Tuba1b (Tubulin alpha-1B chain) in Mus musculus (entries 1 to 180 of 360)

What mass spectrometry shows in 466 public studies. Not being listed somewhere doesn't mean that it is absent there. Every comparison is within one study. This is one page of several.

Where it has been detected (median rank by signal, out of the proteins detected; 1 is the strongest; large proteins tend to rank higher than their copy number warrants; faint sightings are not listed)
* ventral tegmental area; #1 of 3200 (1 study)
* hypothalamus; #1 of 2400 (3 studies, 1 to 680)
* nucleus accumbens; #1 of 1700 (2 studies)
* thalamus; #1 of 1500 (1 study)
* medial forebrain bundle; #1 of 1500 (1 study)
* ventral mesencephalon; #1 of 1500 (1 study)
* caudate putamen; #1 of 1500 (1 study)
* cortical GFP-negative cells; #2 of 4700 (1 study)
* spinal cord; #2 of 3400 (4 studies, 1 to 7)
* hippocampal slice culture; #2 of 1800 (1 study)
* prefrontal cortex; #4 of 5600 (2 studies, 2 to 6)
* cortex; #3 of 2500 (3 studies, 2 to 23)
* neural retina; #6 of 6200 (2 studies, 6 to 7)
* iKras PDAC cells; #6 of 5100 (1 study)
* Hoxb8 progenitor cells; #6 of 4800 (1 study)
* suprachiasmatic nucleus; #4 of 1500 (1 study)
* hippocampus; #6 of 3300 (21 studies, middle half 3 to 63)
* fetal liver HSPCs; #7 of 3800 (1 study)
* retinal progenitor cells; #8 of 4700 (1 study)
* C2C12 myoblasts; #5 of 1700 (1 study)
* preMegE bone marrow progenitors; #8 of 4200 (1 study)
* spinal cord stem cell cultures; #11 of 7700 (1 study)
* pericytes; #9 of 5000 (1 study)
* GT1-7 cells; #8 of 3700 (1 study)
* thymus; #10 of 5800 (2 studies, 4 to 16)
* preCFU-E bone marrow progenitors; #9 of 4400 (1 study)
* testis; #9 of 4400 (5 studies, 5 to 920)
* neuroblastoma tumor; #13 of 8200 (2 studies, 12 to 14)
* head; #11 of 5800 (1 study)
* microglia; #15 of 7000 (3 studies, 11 to 5800)
* pre-B cells; #10 of 3100 (1 study)
* gastruloids; #13 of 5000 (1 study)
* cytotoxic T cells; #16 of 6700 (4 studies, 12 to 59)
* Purkinje cells; #10 of 2600 (1 study)
* AML cells; #15 of 5600 (1 study)
* embryo; #16 of 5700 (1 study)
* small cell lung cancer cells; #17 of 5700 (1 study)
* Ba/F3 cells; #16 of 4900 (3 studies, 12 to 20)
* embryonic stem cells; #16 of 4800 (16 studies, middle half 10 to 160)
* T cells; #19 of 6800 (2 studies, 18 to 20)
* bone marrow pro/pre-B cells; #15 of 4200 (1 study)
* neural stem cells; #13 of 3100 (3 studies, 3 to 330)
* mIMCD-3 cells; #16 of 4700 (1 study)
* fibroblasts; #17 of 4800 (1 study)
* blood progenitor cells; #23 of 8300 (1 study)
* bEnd.3 cells; #19 of 5600 (1 study)
* kidney glomerulus; #24 of 8800 (1 study)
* brain; #17 of 3800 (15 studies, middle half 4 to 96)
* LM3 cells; #21 of 5800 (1 study)
* liver-recruited macrophages; #19 of 4600 (1 study)
* lung tumor; #20 of 5000 (2 studies, 5 to 35)
* MutuDC cells; #23 of 6400 (1 study)
* liver endothelial cells; #19 of 4100 (1 study)
* hematopoietic progenitor cells; #25 of 6600 (1 study)
* cultured microglia; #26 of 7000 (1 study)
* lymph node T cells; #26 of 7000 (1 study)
* colon (Mus musculus with Citrobacter rodentium); #22 of 4700 (1 study)
* glomerulus; #21 of 4200 (3 studies, 17 to 42)
* cochlea; #12 of 1300 (1 study)
* CD8+ T cells; #23 of 4500 (9 studies, middle half 20 to 65)
* MIN6 cells; #19 of 3000 (1 study)
* distal colon; #27 of 6000 (1 study)
* RAW264.7 cells; #22 of 3600 (2 studies, 12 to 32)
* B16 cells; #28 of 5600 (1 study)
* proximal colon; #29 of 5900 (1 study)
* CD4+ T cells; #30 of 5900 (6 studies, 13 to 110)
* immortalized macrophages; #18 of 1900 (1 study)
* Hoxb8-derived neutrophils; #26 of 3900 (1 study)
* bone marrow stromal cells; #12 of 800 (1 study)
* lung endothelial cells; #13 of 900 (1 study)
* cecum; #29 of 4200 (1 study)
* TtT/GF cells; #20 of 2000 (1 study)
* RAW264.7 cells (Mus musculus with Streptococcus suis); #24 of 2800 (1 study)
* hepatocellular carcinoma tumor; #15 of 1100 (1 study)
* spleen B cells; #36 of 5900 (2 studies, 32 to 39)
* bone marrow monocytes; #31 of 4100 (1 study)
* bone marrow-derived macrophages; #24 of 2500 (4 studies, 13 to 210)
* lung tumor-derived cells; #21 of 1800 (1 study)
* lung fibroblasts; #42 of 7100 (1 study)
* ileum; #31 of 3800 (2 studies, 27 to 35)
* LLC cells; #37 of 5500 (1 study)
* skin fibroblasts; #37 of 5400 (1 study)
* colon; #30 of 3300 (6 studies, 11 to 290)
* hematopoietic stem cells; #20 of 1400 (2 studies, 12 to 27)
* calvarial osteoblasts; #37 of 4800 (1 study)
* full-grown oocytes; #25 of 2200 (1 study)
* intestinal dendritic cells; #13 of 580 (1 study)
* splenic red pulp macrophages; #44 of 6400 (1 study)
* 1-cell embryo; #29 of 2500 (1 study)
* embryonic fibroblasts; #38 of 4200 (12 studies, middle half 14 to 470)
* osteoclasts; #35 of 3400 (1 study)
* Y1 cells; #35 of 3400 (1 study)
* natural killer cells; #42 of 4600 (1 study)
* peritoneal macrophages; #51 of 6800 (1 study)
* striatum; #40 of 3200 (8 studies, middle half 3 to 140)
* corpus callosum; #47 of 4500 (1 study)
* thoracic aorta; #52 of 4400 (2 studies, 51 to 52)
* intestinal smooth muscle; #25 of 960 (1 study)
* naive CD8+ T cells; #57 of 4700 (2 studies, 50 to 64)
* naive CD4+ T cells; #40 of 2300 (2 studies, 31 to 49)
* preosteoclasts; #63 of 5600 (1 study)
* aortic arch; #35 of 1700 (1 study)
* Th2 cells; #73 of 7200 (1 study)
* B cells; #69 of 6000 (1 study)
* spleen; #62 of 4800 (4 studies, 13 to 430)
* lung; #57 of 3800 (9 studies, middle half 22 to 550)
* bone marrow neutrophils; #58 of 3800 (2 studies, 55 to 61)
* heart endothelial cells; #27 of 820 (1 study)
* bone marrow-derived dendritic cells; #52 of 2900 (2 studies, 31 to 73)
* cerebral cortex; #70 of 5000 (11 studies, middle half 4 to 560)
* kidney; #54 of 2900 (13 studies, middle half 36 to 96)
* alveolar type 2 cells; #62 of 3700 (1 study)
* pulmonary artery smooth muscle cells; #49 of 2200 (1 study)
* splenic marginal zone B cells; #75 of 4900 (1 study)
* embryonic heart ventricle; #24 of 500 (1 study)
* marginal zone B cells; #76 of 4900 (1 study)
* MC3T3 cells; #24 of 480 (1 study)
* dendritic cells; #26 of 560 (1 study)
* lung neutrophils; #70 of 4000 (2 studies, 39 to 100)
* splenic CD4+ T cells; #47 of 1700 (1 study)
* epididymal white adipose tissue; #68 of 3400 (2 studies, 60 to 76)
* RIL-175 cells; #51 of 1900 (1 study)
* intestinal villus; #38 of 1000 (1 study)
* intestinal crypt (Paneth cell-enriched); #38 of 1000 (1 study)
* medial prefrontal cortex; #60 of 2400 (1 study)
* dorsal root ganglion macrophages; #53 of 1900 (1 study)
* skeletal muscle endothelial cells; #35 of 810 (1 study)
* tendon; #48 of 1200 (2 studies, 41 to 54)
* PMJ2-R cells; #27 of 370 (1 study)
* type II pneumocytes; #57 of 1600 (1 study)
* Hoxb8-derived macrophages; #110 of 5100 (2 studies, 28 to 190)
* cerebellum; #74 of 2300 (7 studies, 7 to 340)
* humerus; #25 of 240 (1 study)
* rod photoreceptors; #54 of 1100 (1 study)
* kidney tubules; #140 of 6100 (2 studies, 130 to 140)
* synovial fluid cells; #110 of 3100 (1 study)
* primary neurons; #63 of 900 (1 study)
* cortical neurons; #160 of 4900 (3 studies, 150 to 1500)
* 3T3-L1 adipocytes; #140 of 3000 (1 study)
* AML12 cells; #160 of 3700 (1 study)
* immortalized bone marrow-derived macrophages; #160 of 3500 (3 studies, 50 to 280)
* J774A.1 macrophages; #27 of 98 (1 study)
* bone marrow myeloid cells; #48 of 300 (1 study)
* neural progenitor cells; #120 of 1700 (2 studies, 3 to 230)
* bone marrow-derived dendritic cells (Mus musculus with Murine coronavirus); #140 of 2600 (1 study)
* circle of Willis; #180 of 4000 (1 study)
* retina; #140 of 2100 (8 studies, middle half 29 to 220)
* cortico-hippocampal neurons; #180 of 3800 (1 study)
* right atrium; #220 of 5500 (1 study)
* left atrium; #220 of 5500 (1 study)
* motor cortex; #140 of 2100 (1 study)
* cone photoreceptors; #110 of 1100 (1 study)
* intestinal organoids; #200 of 3600 (2 studies, 19 to 370)
* pancreas; #130 of 1600 (4 studies, 89 to 360)
* amniotic fluid; #78 of 530 (1 study)
* heart; #190 of 2900 (15 studies, middle half 140 to 530)
* bone marrow-derived macrophages (Mus musculus with Mycobacterium avium); #170 of 2100 (1 study)
* podocytes; #230 of 3500 (1 study)
* neocortex; #280 of 5100 (1 study)
* heart left ventricle; #150 of 1500 (3 studies, 150 to 190)
* tail tendon; #210 of 2300 (1 study)
* brainstem; #250 of 3300 (1 study)
* bronchoalveolar lavage fluid; #80 of 320 (3 studies, 35 to 120)
* cardiomyocytes; #280 of 3400 (2 studies, 130 to 440)
* brown adipose tissue; #260 of 2600 (5 studies, 130 to 1100)
* sciatic nerve; #320 of 3900 (2 studies, 9 to 640)
* glomerular endothelial cells; #340 of 4000 (1 study)
* 4-cell embryo; #230 of 1700 (2 studies, 25 to 430)
* 8-cell embryo; #240 of 1900 (2 studies, 18 to 470)
* seminal vesicle; #140 of 560 (1 study)
* embryonic cerebral cortex; #420 of 5300 (1 study)
* flexor digitorum brevis muscle; #240 of 1700 (1 study)
* MPC3 cells; #310 of 2500 (1 study)
* 2-cell embryo; #270 of 1800 (2 studies, 21 to 510)
* NCU10K cells; #420 of 3600 (1 study)
* primary myoblasts; #460 of 4100 (1 study)
* liver; #400 of 3100 (30 studies, middle half 150 to 1100)
* skeletal muscle fibers; #300 of 1700 (2 studies, 67 to 530)
* oral lavage; #100 of 200 (1 study)
* left ventricle; #460 of 3700 (2 studies, 390 to 530)